**ADGRL1 – Adhesion G protein-coupled receptor L1, Macaca mulatta**

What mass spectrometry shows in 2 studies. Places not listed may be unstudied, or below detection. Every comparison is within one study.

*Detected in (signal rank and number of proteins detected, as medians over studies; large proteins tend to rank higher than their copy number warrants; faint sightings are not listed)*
* cerebrospinal fluid	#250 of 750 (1 study)
* supramarginal gyrus	#1300 of 6200 (1 study)
* superior temporal gyrus	#1600 of 6000 (1 study)
* frontal pole	#1700 of 6000 (1 study)
* hippocampus	#1800 of 5800 (1 study)
* hypothalamus	#2000 of 6100 (1 study)
* pituitary gland	#4200 of 7200 (1 study)